Lnx2 (Ligand of Numb protein X 2) in Mus musculus

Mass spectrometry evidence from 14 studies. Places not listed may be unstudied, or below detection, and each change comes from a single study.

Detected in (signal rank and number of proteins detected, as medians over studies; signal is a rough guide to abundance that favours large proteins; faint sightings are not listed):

- MII oocytes | #1700 of 5200 (2 studies, 480 to 2800)
- late 1-cell embryo | #2000 of 5200 (2 studies, 1200 to 2800)
- late 2-cell embryo | #2600 of 5200 (2 studies, 1800 to 3400)
- full-grown oocytes | #2400 of 4200 (1 study)
- liver | #3700 of 5600 (2 studies, 1900 to 5500)
- Hepa 1-6 cells | #4400 of 7800 (1 study)
- hepatoma cells | #5100 of 8600 (1 study)
- BV-2 cells | #5100 of 8100 (1 study)
- colon | #5300 of 8800 (1 study)
- lung | #5400 of 7900 (1 study)

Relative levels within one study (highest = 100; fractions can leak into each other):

- MII oocytes 100, late 2-cell embryo 30, late 1-cell embryo 19, blastocyst 11

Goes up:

- tirapazamine-resistant subline (kept in 5 µM tirapazamine) vs parental line — mouse MH22a hepatoma cells — 2.1x (n=3)

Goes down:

- wild-type C. rodentium-attached cells (6 dpi) vs uninfected — EpCAM+ colonic epithelial cells sorted from distal colon of C57BL/6 mice — 1.4x (n=3)
- 4F mini-oocytes (day 21) vs in vivo fully grown oocytes — oocyte-like cells (mini-oocytes) induced in culture from mouse embryonic stem cells vs fully grown oocytes collected from ovaries of mice — 7.3x (n=3)
- 8F mini-oocytes (day 21) vs in vivo fully grown oocytes — oocyte-like cells (mini-oocytes) induced in culture from mouse embryonic stem cells vs fully grown oocytes collected from ovaries of mice — 6x (n=3)

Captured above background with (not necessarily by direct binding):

- APEX2-CDK3 proximity labeling vs control AAV — biotin-phenol proximity-labeled streptavidin pull-downs from AAV-infected primary mouse cortical neurons — quantified only in APEX2-CDK3 (n=3)

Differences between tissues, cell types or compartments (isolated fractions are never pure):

- exosomes vs parental cell lysate — Mus musculus T-cell blasts — quantified only in CD4 exosomes (n=3)